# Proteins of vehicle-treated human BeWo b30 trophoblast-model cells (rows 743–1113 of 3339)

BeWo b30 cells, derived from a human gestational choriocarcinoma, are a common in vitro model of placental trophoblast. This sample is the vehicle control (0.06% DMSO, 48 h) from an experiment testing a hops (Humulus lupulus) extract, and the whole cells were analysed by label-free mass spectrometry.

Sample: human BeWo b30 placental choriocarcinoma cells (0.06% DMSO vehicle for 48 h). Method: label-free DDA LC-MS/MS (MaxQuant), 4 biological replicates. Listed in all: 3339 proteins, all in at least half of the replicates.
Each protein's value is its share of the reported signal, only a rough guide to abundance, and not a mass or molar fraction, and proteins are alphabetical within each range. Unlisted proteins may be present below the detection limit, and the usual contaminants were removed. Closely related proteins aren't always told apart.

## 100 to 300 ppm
gene,accession,name
AATF,Q9NY61,Protein AATF
ADSS2,P30520,Adenylosuccinate synthetase isozyme 2
AFDN,P55196,Afadin
AHCY,P23526,Adenosylhomocysteinase
AIF1L,Q9BQI0,Allograft inflammatory factor 1-like
AIMP2,Q13155,Aminoacyl tRNA synthase complex-interacting multifunctional protein 2
AK6,Q9Y3D8,Adenylate kinase isoenzyme 6
ALDOC,P09972,Fructose-bisphosphate aldolase C
ANLN,Q9NQW6,Anillin
ANXA7,P20073,Annexin A7
APEH,P13798,Acylamino-acid-releasing enzyme
API5,Q9BZZ5,Apoptosis inhibitor 5
ARFGAP2,Q8N6H7,ADP-ribosylation factor GTPase-activating protein 2
ARFIP1,P53367,Arfaptin-1
ATG3,Q9NT62,Ubiquitin-like-conjugating enzyme ATG3
ATOX1,O00244,Copper transport protein ATOX1
ATP5ME,P56385,"ATP synthase F(0) complex subunit e, mitochondrial"
ATP5PO,P48047,"ATP synthase peripheral stalk subunit OSCP, mitochondrial"
ATP6V1A,P38606,V-type proton ATPase catalytic subunit A
ATP6V1F,Q16864,V-type proton ATPase subunit F
B2M,Y-FGCZCont00027,
BAG2,O95816,BAG family molecular chaperone regulator 2
BAX,Q07812,Apoptosis regulator BAX
BCAT1,P54687,"Branched-chain-amino-acid aminotransferase, cytosolic"
BCCIP,Q9P287,BRCA2 and CDKN1A-interacting protein
BLVRB,P30043,Flavin reductase (NADPH)
BRD4,O60885,Bromodomain-containing protein 4
C1orf198,Q9H425,Uncharacterized protein C1orf198
C5orf22,Q49AR2,UPF0489 protein C5orf22
C9orf78,Q9NZ63,Splicing factor C9orf78
CA2,Y-FGCZCont00024,
CAPG,P40121,Macrophage-capping protein
CAPNS1,P04632,Calpain small subunit 1
CASP8,Q14790,Caspase-8
CAT,Y-FGCZCont00193,
CBX1,P83916,Chromobox protein homolog 1
CCDC6,Q16204,Coiled-coil domain-containing protein 6
CD2BP2,O95400,CD2 antigen cytoplasmic tail-binding protein 2
CDK1,P06493,Cyclin-dependent kinase 1
CDK5RAP3,Q96JB5,CDK5 regulatory subunit-associated protein 3
CEP85,Q6P2H3,Centrosomal protein of 85 kDa
CETN2,P41208,Centrin-2
CHMP4A,Q9BY43,Charged multivesicular body protein 4a
CHP1,Q99653,Calcineurin B homologous protein 1
CISD2,Q8N5K1,CDGSH iron-sulfur domain-containing protein 2
CLNS1A,P54105,Methylosome subunit pICln
CNN1,P51911,Calponin-1
CNPY3,Q9BT09,Protein canopy homolog 3
COA7,Q96BR5,Cytochrome c oxidase assembly factor 7
COPE,O14579,Coatomer subunit epsilon
COPS2,P61201,COP9 signalosome complex subunit 2
COPS8,Q99627,COP9 signalosome complex subunit 8
COTL1,Q14019,Coactosin-like protein
COX6B1,P14854,Cytochrome c oxidase subunit 6B1
CPSF6,Q16630,Cleavage and polyadenylation specificity factor subunit 6
CRK,P46108,Adapter molecule crk
CROCC,Q5TZA2,Rootletin
CS,O75390,"Citrate synthase, mitochondrial"
CSNK2B,P67870,Casein kinase II subunit beta
CTNNB1,P35222,Catenin beta-1
CTSD,Y-FGCZCont00195,
CWC15,Q9P013,Spliceosome-associated protein CWC15 homolog
DCP1A,Q9NPI6,mRNA-decapping enzyme 1A
DDX39B,Q13838,Spliceosome RNA helicase DDX39B
DDX3X,O00571,ATP-dependent RNA helicase DDX3X
DFFA,O00273,DNA fragmentation factor subunit alpha
DIAPH1,O60610,Protein diaphanous homolog 1
DLD,P09622,"Dihydrolipoyl dehydrogenase, mitochondrial"
DNAJC2,Q99543,DnaJ homolog subfamily C member 2
DYNC1I2,Q13409,Cytoplasmic dynein 1 intermediate chain 2
DYNLRB1,Q9NP97,Dynein light chain roadblock-type 1
EIF1AX,P47813,"Eukaryotic translation initiation factor 1A, X-chromosomal"
EIF3B,P55884,Eukaryotic translation initiation factor 3 subunit B
EIF3I,Q13347,Eukaryotic translation initiation factor 3 subunit I
EIF3K,Q9UBQ5,Eukaryotic translation initiation factor 3 subunit K
EIF4A1,P60842,Eukaryotic initiation factor 4A-I
EIF4E,P06730,Eukaryotic translation initiation factor 4E
EIF4G2,P78344,Eukaryotic translation initiation factor 4 gamma 2
EML4,Q9HC35,Echinoderm microtubule-associated protein-like 4
ENG,P17813,Endoglin
ENPEP,Q07075,Glutamyl aminopeptidase
ENY2,Q9NPA8,Transcription and mRNA export factor ENY2
EPS8L2,Q9H6S3,Epidermal growth factor receptor kinase substrate 8-like protein 2
ERC1,Q8IUD2,ELKS/Rab6-interacting/CAST family member 1
ERO1A,Q96HE7,ERO1-like protein alpha
FAM136A,Q96C01,Protein FAM136A
FAM3C,Q92520,Protein FAM3C
FARSA,Q9Y285,Phenylalanine--tRNA ligase alpha subunit
FBN2,P35556,Fibrillin-2
FKBP2,P26885,Peptidyl-prolyl cis-trans isomerase FKBP2
FTH1,P02794,Ferritin heavy chain
FTSJ3,Q8IY81,pre-rRNA 2'-O-ribose RNA methyltransferase FTSJ3
FXN,Q16595,"Frataxin, mitochondrial"
G3BP2,Q9UN86,Ras GTPase-activating protein-binding protein 2
GADD45GIP1,Q8TAE8,Large ribosomal subunit protein mL64
GARS1,P41250,Glycine--tRNA ligase
GART,P22102,Trifunctional purine biosynthetic protein adenosine-3
GATAD2A,Q86YP4,Transcriptional repressor p66-alpha
GCC2,Q8IWJ2,GRIP and coiled-coil domain-containing protein 2
GDI2,P50395,Rab GDP dissociation inhibitor beta
GET3,O43681,ATPase GET3
GGCT,O75223,Gamma-glutamylcyclotransferase
GID8,Q9NWU2,Glucose-induced degradation protein 8 homolog
GIGYF2,Q6Y7W6,GRB10-interacting GYF protein 2
GLS,O94925,"Glutaminase kidney isoform, mitochondrial"
GOLGA3,Q08378,Golgin subfamily A member 3
GOLGA4,Q13439,Golgin subfamily A member 4
GRPEL1,Q9HAV7,"GrpE protein homolog 1, mitochondrial"
GSPT2,Q8IYD1,Eukaryotic peptide chain release factor GTP-binding subunit ERF3B
GTF2F1,P35269,General transcription factor IIF subunit 1
GTF2F2,P13984,General transcription factor IIF subunit 2
GTSF1,Q8WW33,Gametocyte-specific factor 1
H3C15,Q71DI3,Histone H3.2
HARS,Y-FGCZCont00077,
HDDC2,Q7Z4H3,5'-deoxynucleotidase HDDC2
HDLBP,Q00341,Vigilin
HIBADH,P31937,"3-hydroxyisobutyrate dehydrogenase, mitochondrial"
HINT2,Q9BX68,Adenosine 5'-monophosphoramidase HINT2
HLA-C,P10321,"HLA class I histocompatibility antigen, C alpha chain"
HMGN1,P05114,Non-histone chromosomal protein HMG-14
HMMR,O75330,Hyaluronan mediated motility receptor
HPDL,Q96IR7,4-hydroxyphenylpyruvate dioxygenase-like protein
HSD17B10,Q99714,3-hydroxyacyl-CoA dehydrogenase type-2
HYPK,Q9NX55,Huntingtin-interacting protein K
ILK,Q13418,Scaffold protein ILK
IRGQ,Q8WZA9,Immunity-related GTPase family Q protein
ITGAV,P06756,Integrin alpha-V
KARS1,Q15046,Lysine--tRNA ligase
KGD4,P82909,Alpha-ketoglutarate dehydrogenase component 4
KNOP1,Q1ED39,Lysine-rich nucleolar protein 1
LAD1,O00515,Ladinin-1
LAMP1,P11279,Lysosome-associated membrane glycoprotein 1
LAMTOR1,Q6IAA8,Ragulator complex protein LAMTOR1
LARP4,Q71RC2,La-related protein 4
LGALS1,P09382,Galectin-1
LIN7C,Q9NUP9,Protein lin-7 homolog C
LMAN1,P49257,Protein ERGIC-53
LPCAT1,Q8NF37,Lysophosphatidylcholine acyltransferase 1
LPP,Q93052,Lipoma-preferred partner
LRRC47,Q8N1G4,Leucine-rich repeat-containing protein 47
LSM3,P62310,U6 snRNA-associated Sm-like protein LSm3
LUC7L3,O95232,Luc7-like protein 3
LUZP1,Q86V48,Leucine zipper protein 1
LYPLA2,O95372,Acyl-protein thioesterase 2
MAGOH,P61326,Protein mago nashi homolog
MAT2B,Q9NZL9,Methionine adenosyltransferase 2 subunit beta
MBD3,O95983,Methyl-CpG-binding domain protein 3
METAP2,P50579,Methionine aminopeptidase 2
MFAP1,P55081,Microfibrillar-associated protein 1
MIX23,Q4VC31,Protein MIX23
MORF4L2,Q15014,Mortality factor 4-like protein 2
MPST,P25325,3-mercaptopyruvate sulfurtransferase
MRPL54,Q6P161,Large ribosomal subunit protein mL54
MRPS23,Q9Y3D9,Small ribosomal subunit protein mS23
MRRF,Q96E11,"Ribosome-recycling factor, mitochondrial"
MTAP,Q13126,S-methyl-5'-thioadenosine phosphorylase
MTPN,P58546,Myotrophin
NAA10,P41227,N-alpha-acetyltransferase 10
NANS,Q9NR45,N-acetylneuraminate-9-phosphate synthase
NAPA,P54920,Alpha-soluble NSF attachment protein
NAPG,Q99747,Gamma-soluble NSF attachment protein
NAXE,Q8NCW5,NAD(P)H-hydrate epimerase
NCAPH,Q15003,Condensin complex subunit 2
NDUFA4,O00483,Cytochrome c oxidase subunit NDUFA4
NDUFS1,P28331,"NADH-ubiquinone oxidoreductase 75 kDa subunit, mitochondrial"
NDUFS3,O75489,"NADH dehydrogenase [ubiquinone] iron-sulfur protein 3, mitochondrial"
NELFE,P18615,Negative elongation factor E
NHP2,Q9NX24,H/ACA ribonucleoprotein complex subunit 2
NOP16,Q9Y3C1,Nucleolar protein 16
NOPCHAP1,Q8N5I9,NOP protein chaperone 1
NUDT21,O43809,Cleavage and polyadenylation specificity factor subunit 5
NUP62,P37198,Nuclear pore glycoprotein p62
NUP98,P52948,Nuclear pore complex protein Nup98-Nup96
OXSR1,O95747,Serine/threonine-protein kinase OSR1
PABPC4,Q13310,Polyadenylate-binding protein 4
PACSIN2,Q9UNF0,Protein kinase C and casein kinase substrate in neurons protein 2
PACSIN3,Q9UKS6,Protein kinase C and casein kinase substrate in neurons protein 3
PAF1,Q8N7H5,RNA polymerase II-associated factor 1 homolog
PAK1,Q13153,Serine/threonine-protein kinase PAK 1
PARVA,Q9NVD7,Alpha-parvin
PAWR,Q96IZ0,PRKC apoptosis WT1 regulator protein
PDCD6,O75340,Programmed cell death protein 6
PEX19,P40855,Peroxisomal biogenesis factor 19
PFDN5,Q99471,Prefoldin subunit 5
PGRMC2,O15173,Membrane-associated progesterone receptor component 2
PIH1D1,Q9NWS0,PIH1 domain-containing protein 1
PIN1,Q13526,Peptidyl-prolyl cis-trans isomerase NIMA-interacting 1
PIN4,Q9Y237,Peptidyl-prolyl cis-trans isomerase NIMA-interacting 4
PNISR,Q8TF01,Arginine/serine-rich protein PNISR
POLR1G,O15446,DNA-directed RNA polymerase I subunit RPA34
PPID,Q08752,Peptidyl-prolyl cis-trans isomerase D
PPIH,O43447,Peptidyl-prolyl cis-trans isomerase H
PPIL1,Q9Y3C6,Peptidyl-prolyl cis-trans isomerase-like 1
PPP1CC,P36873,Serine/threonine-protein phosphatase PP1-gamma catalytic subunit
PPP1R13L,Q8WUF5,RelA-associated inhibitor
PPP1R7,Q15435,Protein phosphatase 1 regulatory subunit 7
PPT1,P50897,Palmitoyl-protein thioesterase 1
PRKAR2A,P13861,cAMP-dependent protein kinase type II-alpha regulatory subunit
PRKRA,O75569,Interferon-inducible double-stranded RNA-dependent protein kinase activator A
PRPF3,O43395,U4/U6 small nuclear ribonucleoprotein Prp3
PRRC2A,P48634,Protein PRRC2A
PRSS8,Q16651,Prostasin
PSAT1,Q9Y617,Phosphoserine aminotransferase
PSMA3,P25788,Proteasome subunit alpha type-3
PSMB7,Q99436,Proteasome subunit beta type-7
PSMC2,P35998,26S proteasome regulatory subunit 7
PSMD2,Q13200,26S proteasome non-ATPase regulatory subunit 2
PSMD9,O00233,26S proteasome non-ATPase regulatory subunit 9
PTMS,P20962,Parathymosin
PTPN11,Q06124,Tyrosine-protein phosphatase non-receptor type 11
PTPN12,Q05209,Tyrosine-protein phosphatase non-receptor type 12
QKI,Q96PU8,KH domain-containing RNA-binding protein QKI
RAB1A,P62820,Ras-related protein Rab-1A
RAN,P62826,GTP-binding nuclear protein Ran
RAP1B,P61224,Ras-related protein Rap-1b
RBM10,P98175,RNA-binding protein 10
RBM17,Q96I25,Splicing factor 45
RBM25,P49756,RNA-binding protein 25
RBM27,Q9P2N5,RNA-binding protein 27
RBM42,Q9BTD8,RNA-binding protein 42
RCC1,P18754,Regulator of chromosome condensation
RCOR1,Q9UKL0,REST corepressor 1
RFC4,P35249,Replication factor C subunit 4
RIF1,Q5UIP0,Telomere-associated protein RIF1
RNF181,Q9P0P0,E3 ubiquitin-protein ligase RNF181
RNPS1,Q15287,RNA-binding protein with serine-rich domain 1
RPA2,P15927,Replication protein A 32 kDa subunit
RPAP3,Q9H6T3,RNA polymerase II-associated protein 3
RPE,Q96AT9,Ribulose-phosphate 3-epimerase
RPL11,P62913,Large ribosomal subunit protein uL5
RPL23A,P62750,Large ribosomal subunit protein uL23
RPL29,P47914,Large ribosomal subunit protein eL29
RPL4,P36578,Large ribosomal subunit protein uL4
RPL5,P46777,Large ribosomal subunit protein uL18
RPS18,P62269,Small ribosomal subunit protein uS13
RWDD1,Q9H446,RWD domain-containing protein 1
SAFB2,Q14151,Scaffold attachment factor B2
SCAF11,Q99590,Protein SCAF11
SDF2L1,Q9HCN8,Stromal cell-derived factor 2-like protein 1
SDF4,Q9BRK5,45 kDa calcium-binding protein
SEC61B,P60468,Protein transport protein Sec61 subunit beta
SEPTIN11,Q9NVA2,Septin-11
SEPTIN7,Q16181,Septin-7
SF3A2,Q15428,Splicing factor 3A subunit 2
SF3B5,Q9BWJ5,Splicing factor 3B subunit 5
SGTA,O43765,Small glutamine-rich tetratricopeptide repeat-containing protein alpha
SH3GLB2,Q9NR46,Endophilin-B2
SHMT2,P34897,"Serine hydroxymethyltransferase, mitochondrial"
SKIC8,Q9GZS3,Superkiller complex protein 8
SLC2A1,P11166,"Solute carrier family 2, facilitated glucose transporter member 1"
SMNDC1,O75940,Survival of motor neuron-related-splicing factor 30
SMPDL3B,Q92485,Acid sphingomyelinase-like phosphodiesterase 3b
SMS,P52788,Spermine synthase
SMTN,P53814,Smoothelin
SNRPA1,P09661,U2 small nuclear ribonucleoprotein A'
SNRPB2,P08579,U2 small nuclear ribonucleoprotein B''
SNX6,Q9UNH7,Sorting nexin-6
SOD2,P04179,"Superoxide dismutase [Mn], mitochondrial"
SPAG9,O60271,C-Jun-amino-terminal kinase-interacting protein 4
SRP54,P61011,Signal recognition particle subunit SRP54
SSR4,P51571,Translocon-associated protein subunit delta
STAT1,P42224,Signal transducer and activator of transcription 1-alpha/beta
STX6,O43752,Syntaxin-6
STX7,O15400,Syntaxin-7
SUCLG2,Q96I99,"Succinate--CoA ligase [GDP-forming] subunit beta, mitochondrial"
SUMF2,Q8NBJ7,Inactive C-alpha-formylglycine-generating enzyme 2
TCEA1,P23193,Transcription elongation factor A protein 1
THOP1,P52888,Thimet oligopeptidase
TIMM13,Q9Y5L4,Mitochondrial import inner membrane translocase subunit Tim13
TIMM44,O43615,Mitochondrial import inner membrane translocase subunit TIM44
TMED4,Q7Z7H5,Transmembrane emp24 domain-containing protein 4
TOMM5,Q8N4H5,Mitochondrial import receptor subunit TOM5 homolog
TOP1,P11387,DNA topoisomerase 1
TOP2A,P11388,DNA topoisomerase 2-alpha
TOR1AIP2,Q8NFQ8,Torsin-1A-interacting protein 2
TRAPPC3,O43617,Trafficking protein particle complex subunit 3
TRIP10,Q15642,Cdc42-interacting protein 4
TRMT112,Q9UI30,Multifunctional methyltransferase subunit TRM112-like protein
TTC1,Q99614,Tetratricopeptide repeat protein 1
TTLL12,Q14166,Tubulin--tyrosine ligase-like protein 12
TUBG1,P23258,Tubulin gamma-1 chain
TXLNA,P40222,Alpha-taxilin
TXN2,Q99757,"Thioredoxin, mitochondrial"
TXNDC17,Q9BRA2,Thioredoxin domain-containing protein 17
U2AF1,Q01081,Splicing factor U2AF 35 kDa subunit
U2SURP,O15042,U2 snRNP-associated SURP motif-containing protein
UBE2G2,P60604,Ubiquitin-conjugating enzyme E2 G2
UBE2K,P61086,Ubiquitin-conjugating enzyme E2 K
UBE2M,P61081,NEDD8-conjugating enzyme Ubc12
UBE2S,Q16763,Ubiquitin-conjugating enzyme E2 S
UBL4A,P11441,Ubiquitin-like protein 4A
UBXN7,O94888,UBX domain-containing protein 7
UCHL5,Q9Y5K5,Ubiquitin carboxyl-terminal hydrolase isozyme L5
UFC1,Q9Y3C8,Ubiquitin-fold modifier-conjugating enzyme 1
UQCRB,P14927,Cytochrome b-c1 complex subunit 7
UQCRH,P07919,"Cytochrome b-c1 complex subunit 6, mitochondrial"
USP10,Q14694,Ubiquitin carboxyl-terminal hydrolase 10
UTP14A,Q9BVJ6,U3 small nucleolar RNA-associated protein 14 homolog A
VAMP3,Q15836,Vesicle-associated membrane protein 3
VBP1,P61758,Prefoldin subunit 3
VPS4B,O75351,Vacuolar protein sorting-associated protein 4B
VTA1,Q9NP79,Vacuolar protein sorting-associated protein VTA1 homolog
XRCC5,P13010,X-ray repair cross-complementing protein 5
XRN2,Q9H0D6,5'-3' exoribonuclease 2
YTHDF2,Q9Y5A9,YTH domain-containing family protein 2
ZC3H11A,O75152,Zinc finger CCCH domain-containing protein 11A
ZC3H14,Q6PJT7,Zinc finger CCCH domain-containing protein 14
ZC3H18,Q86VM9,Zinc finger CCCH domain-containing protein 18
ZRANB2,O95218,Zinc finger Ran-binding domain-containing protein 2

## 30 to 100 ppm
gene,accession,name
ACY1,Q03154,Aminoacylase-1
AKAP12,Q02952,A-kinase anchor protein 12
AKAP8,O43823,A-kinase anchor protein 8
AKR7A2,O43488,Aflatoxin B1 aldehyde reductase member 2
ANXA6,P08133,Annexin A6
BAIAP2L1,Q9UHR4,BAR/IMD domain-containing adapter protein 2-like 1
CD99,P14209,CD99 antigen
CDCA3,Q99618,Cell division cycle-associated protein 3
CFL2,Q9Y281,Cofilin-2
CIAO2B,Q9Y3D0,Cytosolic iron-sulfur assembly component 2B
COX7A2,P14406,"Cytochrome c oxidase subunit 7A2, mitochondrial"
COX7C,P15954,"Cytochrome c oxidase subunit 7C, mitochondrial"
CPOX,P36551,"Oxygen-dependent coproporphyrinogen-III oxidase, mitochondrial"
CREB1,P16220,Cyclic AMP-responsive element-binding protein 1
CSRP2,Q16527,Cysteine and glycine-rich protein 2
CWC27,Q6UX04,Spliceosome-associated protein CWC27 homolog
DDAH2,O95865,Putative hydrolase DDAH2
DPYSL2,Q16555,Dihydropyrimidinase-related protein 2
DYNC1LI1,Q9Y6G9,Cytoplasmic dynein 1 light intermediate chain 1
ECH1,Q13011,"Delta(3,5)-Delta(2,4)-dienoyl-CoA isomerase, mitochondrial"
EDC4,Q6P2E9,Enhancer of mRNA-decapping protein 4
EFHD1,Q9BUP0,EF-hand domain-containing protein D1
EPCAM,P16422,Epithelial cell adhesion molecule
EXOSC6,Q5RKV6,Exosome complex component MTR3
GINS3,Q9BRX5,DNA replication complex GINS protein PSF3
HLA-A,P04439,"HLA class I histocompatibility antigen, A alpha chain"
IDH3A,P50213,"Isocitrate dehydrogenase [NAD] subunit alpha, mitochondrial"
ILF2,Q12905,Interleukin enhancer-binding factor 2
IPO4,Q8TEX9,Importin-4
ISY1,Q9ULR0,Pre-mRNA-splicing factor ISY1 homolog
JUP,P14923,Junction plakoglobin
KPNA4,O00629,Importin subunit alpha-3
LRP1,Q07954,Prolow-density lipoprotein receptor-related protein 1
MCFD2,Q8NI22,Multiple coagulation factor deficiency protein 2
MRPL17,Q9NRX2,Large ribosomal subunit protein bL17m
MTHFD2,P13995,"Bifunctional methylenetetrahydrofolate dehydrogenase/cyclohydrolase, mitochondrial"
NAGK,Q9UJ70,N-acetyl-D-glucosamine kinase
NDUFAB1,O14561,"Acyl carrier protein, mitochondrial"
NUP214,P35658,Nuclear pore complex protein Nup214
PDXDC1,Q6P996,Pyridoxal-dependent decarboxylase domain-containing protein 1
PKP3,Q9Y446,Plakophilin-3
PLPBP,O94903,Pyridoxal phosphate homeostasis protein
PLXNA2,O75051,Plexin-A2
PPA2,Q9H2U2,"Inorganic pyrophosphatase 2, mitochondrial"
PPP2CB,P62714,Serine/threonine-protein phosphatase 2A catalytic subunit beta isoform
PPP3R1,P63098,Calcineurin subunit B type 1
PSME2,Q9UL46,Proteasome activator complex subunit 2
PTGES2,Q9H7Z7,Prostaglandin E synthase 2
RAI14,Q9P0K7,Ankycorbin
RPS4X,P62701,"Small ribosomal subunit protein eS4, X isoform"
SLC25A6,P12236,ADP/ATP translocase 3
SMC1A,Q14683,Structural maintenance of chromosomes protein 1A
SPECC1,Q5M775,Cytospin-B
TACSTD2,P09758,Tumor-associated calcium signal transducer 2
TARDBP,Q13148,TAR DNA-binding protein 43
TMF1,P82094,TATA element modulatory factor
TMX1,Q9H3N1,Thioredoxin-related transmembrane protein 1
TP53BP1,Q12888,TP53-binding protein 1
TTN,Q8WZ42,Titin
UBQLN4,Q9NRR5,Ubiquilin-4
WDR1,O75083,WD repeat-containing protein 1
ZFR,Q96KR1,Zinc finger RNA-binding protein